== Salivary proteome of healthy human children aged 3–5 years ==

Saliva was collected by swab from healthy children aged three to five, with no autism spectrum disorder or intellectual disability, who served as controls in a study of autism. Equal protein amounts from several children were pooled, so each sample reflects a group of children rather than one child. Saliva carries secreted products of the salivary glands, cells shed from the oral lining, secretory antibodies and some proteins leaking from plasma.

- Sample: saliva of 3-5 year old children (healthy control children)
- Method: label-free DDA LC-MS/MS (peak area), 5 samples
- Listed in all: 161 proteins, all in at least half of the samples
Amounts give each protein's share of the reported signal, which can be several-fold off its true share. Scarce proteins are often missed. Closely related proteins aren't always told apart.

PIGR (Polymeric immunoglobulin receptor): 82000 ppm; CSTB (Cystatin-B): 72000 ppm; ALB (Albumin): 69000 ppm; KRT4 (Keratin, type II cytoskeletal 4): 56000 ppm; DMBT1 (Scavenger receptor cysteine-rich domain-containing protein DMBT1): 50000 ppm; ZG16B (Pancreatic adenocarcinoma up-regulated factor): 46000 ppm; PIP (Prolactin-inducible protein): 45000 ppm; BPIFA2 (BPI fold-containing family A member 2): 42000 ppm; TXN (Thioredoxin): 39000 ppm; KRT19 (Keratin, type I cytoskeletal 19): 29000 ppm; ACTB (Actin, cytoplasmic 1): 28000 ppm; JCHAIN (Immunoglobulin J chain): 22000 ppm; IGHA1 (Immunoglobulin heavy constant alpha 1): 16000 ppm; CA6 (Carbonic anhydrase 6): 16000 ppm; A2ML1 (Alpha-2-macroglobulin-like protein 1): 14000 ppm; ENO1 (Alpha-enolase): 13000 ppm; CRNN (Cornulin): 13000 ppm; KRT13 (Keratin, type I cytoskeletal 13): 13000 ppm; SPRR3 (Small proline-rich protein 3): 12000 ppm.
IGHM (Immunoglobulin heavy constant mu): 11000 ppm; MUC5B (Mucin-5B): 11000 ppm; AMY1A (Alpha-amylase 1A): 10000 ppm; CST2 (Cystatin-SA): 9200 ppm; GSTP1 (Glutathione S-transferase P): 8500 ppm; CST1 (Cystatin-SN): 8200 ppm; LYZ (Lysozyme C): 7700 ppm; ANXA1 (Annexin A1): 7600 ppm; LEG1 (Protein LEG1 homolog): 7400 ppm; SERPINB1 (Leukocyte elastase inhibitor): 7200 ppm; KLK1 (Kallikrein-1): 6900 ppm; KRT5 (Keratin, type II cytoskeletal 5): 6600 ppm; AZGP1 (Zinc-alpha-2-glycoprotein): 6300 ppm; LCN1 (Lipocalin-1): 5800 ppm; RPS27A (Ubiquitin-ribosomal protein eS31 fusion protein): 5800 ppm; KRT76 (Keratin, type II cytoskeletal 2 oral): 5800 ppm; TGM3 (Protein-glutamine gamma-glutamyltransferase E): 5400 ppm; TF (Serotransferrin): 5000 ppm; IGKV3-15 (Immunoglobulin kappa variable 3-15): 4400 ppm.
EEF1A1 (Elongation factor 1-alpha 1): 4400 ppm; IGKV3-20 (Immunoglobulin kappa variable 3-20): 4300 ppm; P0DOX5 (Immunoglobulin gamma-1 heavy chain): 4300 ppm; CST4 (Cystatin-S): 4000 ppm; DBI (Acyl-CoA-binding protein): 4000 ppm; FABP5 (Fatty acid-binding protein 5): 3900 ppm; LPO (Lactoperoxidase): 3800 ppm; SFN (14-3-3 protein sigma): 3700 ppm; CSTA (Cystatin-A): 3600 ppm; PGD (6-phosphogluconate dehydrogenase, decarboxylating): 3400 ppm; TCN1 (Transcobalamin-1): 3300 ppm; BPIFB2 (BPI fold-containing family B member 2): 3200 ppm; CST3 (Cystatin-C): 3100 ppm; KRT16 (Keratin, type I cytoskeletal 16): 3000 ppm; S100A9 (Protein S100-A9): 2900 ppm; ALDH3A1 (Aldehyde dehydrogenase, dimeric NADP-preferring): 2900 ppm; B2M (Beta-2-microglobulin): 2700 ppm; PEBP1 (Phosphatidylethanolamine-binding protein 1): 2700 ppm; IGKC (Immunoglobulin kappa constant): 2600 ppm.
SBSN (Suprabasin): 2500 ppm; TALDO1 (Transaldolase): 2500 ppm; IL1RN (Interleukin-1 receptor antagonist protein): 2500 ppm; TPI1 (Triosephosphate isomerase): 2400 ppm; SPRR1B (Cornifin-B): 2400 ppm; H4C1 (Histone H4): 2300 ppm; YWHAZ (14-3-3 protein zeta/delta): 2300 ppm; GAPDH (Glyceraldehyde-3-phosphate dehydrogenase): 2200 ppm; SERPINB3 (Serpin B3): 2100 ppm; KRT78 (Keratin, type II cytoskeletal 78): 2100 ppm; HSPA8 (Heat shock cognate 71 kDa protein): 2000 ppm; H2AJ (Histone H2A.J): 2000 ppm; KRT10 (Keratin, type I cytoskeletal 10): 1800 ppm; ALDOA (Fructose-bisphosphate aldolase A): 1800 ppm; SH3BGRL3 (SH3 domain-binding glutamic acid-rich-like protein 3): 1700 ppm; SPRR1A (Cornifin-A): 1700 ppm; S100A8 (Protein S100-A8): 1700 ppm; FCGBP (IgGFc-binding protein): 1700 ppm; PRDX1 (Peroxiredoxin-1): 1600 ppm.
HSPB1 (Heat shock protein beta-1): 1600 ppm; TIMP1 (Metalloproteinase inhibitor 1): 1600 ppm; P4HB (Protein disulfide-isomerase): 1500 ppm; KRT14 (Keratin, type I cytoskeletal 14): 1500 ppm; HBB (Hemoglobin subunit beta): 1500 ppm; CALML5 (Calmodulin-like protein 5): 1500 ppm; SERPINB13 (Serpin B13): 1400 ppm; IGKV2D-24 (Probable non-functional immunoglobulin kappa variable 2D-24): 1300 ppm; HSPA5 (Endoplasmic reticulum chaperone BiP): 1300 ppm; MDH1 (Malate dehydrogenase, cytoplasmic): 1300 ppm; LGALS3BP (Galectin-3-binding protein): 1300 ppm; H2BC18 (Histone H2B type 2-F): 1200 ppm; IVL (Involucrin): 1200 ppm; GPI (Glucose-6-phosphate isomerase): 1200 ppm; PKM (Pyruvate kinase PKM): 1200 ppm; CAP1 (Adenylyl cyclase-associated protein 1): 1200 ppm; EZR (Ezrin): 1100 ppm; TUBA1B (Tubulin alpha-1B chain): 1100 ppm; LDHA (L-lactate dehydrogenase A chain): 1100 ppm.
PGM2 (Phosphopentomutase): 1100 ppm; CALML3 (Calmodulin-like protein 3): 1000 ppm; DSC2 (Desmocollin-2): 1000 ppm; DSG3 (Desmoglein-3): 920 ppm; IGHV3-74 (Immunoglobulin heavy variable 3-74): 910 ppm; NUCB2 (Nucleobindin-2): 910 ppm; HSPA1B (Heat shock 70 kDa protein 1B): 910 ppm; DSP (Desmoplakin): 900 ppm; S100A14 (Protein S100-A14): 890 ppm; LGALS7 (Galectin-7): 880 ppm; DSG1 (Desmoglein-1): 870 ppm; ANXA2 (Annexin A2): 850 ppm; IGHV3-21 (Immunoglobulin heavy variable 3-21): 840 ppm; PPIB (Peptidyl-prolyl cis-trans isomerase B): 820 ppm; SERPINB5 (Serpin B5): 820 ppm; CST5 (Cystatin-D): 800 ppm; HSP90AB1 (Heat shock protein HSP 90-beta): 780 ppm; A2M (Alpha-2-macroglobulin): 770 ppm; SERPINA1 (Alpha-1-antitrypsin): 750 ppm.
ENDOU (Uridylate-specific endoribonuclease): 750 ppm; PRDX2 (Peroxiredoxin-2): 730 ppm; HSPE1 (10 kDa heat shock protein, mitochondrial): 680 ppm; PFN1 (Profilin-1): 680 ppm; IL36A (Interleukin-36 alpha): 660 ppm; CRISP3 (Cysteine-rich secretory protein 3): 630 ppm; KRT2 (Keratin, type II cytoskeletal 2 epidermal): 610 ppm; HP (Haptoglobin): 530 ppm; HSP90AA1 (Heat shock protein HSP 90-alpha): 520 ppm; EIF4A1 (Eukaryotic initiation factor 4A-I): 500 ppm; C3 (Complement C3): 500 ppm; BPIFB1 (BPI fold-containing family B member 1): 490 ppm; UGP2 (UTP--glucose-1-phosphate uridylyltransferase): 480 ppm; PRDX5 (Peroxiredoxin-5, mitochondrial): 400 ppm; ECM1 (Extracellular matrix protein 1): 390 ppm; YWHAE (14-3-3 protein epsilon): 390 ppm; S100A16 (Protein S100-A16): 390 ppm; ELANE (Neutrophil elastase): 390 ppm; JUP (Junction plakoglobin): 390 ppm.
ERO1A (ERO1-like protein alpha): 380 ppm; ALDH9A1 (4-trimethylaminobutyraldehyde dehydrogenase): 380 ppm; HEBP2 (Heme-binding protein 2): 380 ppm; PPL (Periplakin): 360 ppm; TMPRSS11D (Transmembrane protease serine 11D): 340 ppm; KRT17 (Keratin, type I cytoskeletal 17): 330 ppm; AKR1B10 (Aldo-keto reductase family 1 member B10): 320 ppm; CLU (Clusterin): 320 ppm; MUC7 (Mucin-7): 310 ppm; APOA1 (Apolipoprotein A-I): 300 ppm; PGAM1 (Phosphoglycerate mutase 1): 300 ppm; GLUL (Glutamine synthetase): 290 ppm; TRIM29 (Tripartite motif-containing protein 29): 290 ppm; PGK1 (Phosphoglycerate kinase 1): 280 ppm; NUCB1 (Nucleobindin-1): 260 ppm; ACTN4 (Alpha-actinin-4): 240 ppm; GOT1 (Aspartate aminotransferase, cytoplasmic): 240 ppm; KLK13 (Kallikrein-13): 230 ppm; VCP (Transitional endoplasmic reticulum ATPase): 190 ppm.
GLOD4 (Glyoxalase domain-containing protein 4): 180 ppm; TKT (Transketolase): 170 ppm; LCP1 (Plastin-2): 170 ppm; KRT6C (Keratin, type II cytoskeletal 6C): 170 ppm; GSN (Gelsolin): 150 ppm; TGM1 (Protein-glutamine gamma-glutamyltransferase K): 120 ppm; IQGAP1 (Ras GTPase-activating-like protein IQGAP1): 100 ppm; P0DOX8 (Immunoglobulin lambda-1 light chain): 95 ppm; KRT15 (Keratin, type I cytoskeletal 15): 60 ppm.

Polymeric immunoglobulin receptor, J chain and IgA heavy chain rank near the top together; these are the parts of secretory IgA transported into saliva. Salivary gland products such as DMBT1, ZG16B, prolactin-inducible protein, BPIFA2, carbonic anhydrase 6, S-type cystatins and mucin-5B sit alongside keratins 4 and 13, cornulin and SPRR3, which come from the non-keratinized squamous lining of the mouth. Albumin and transferrin most likely come from plasma leaking into the oral cavity. Values are each protein's share of the total signal in the sample, not absolute amounts.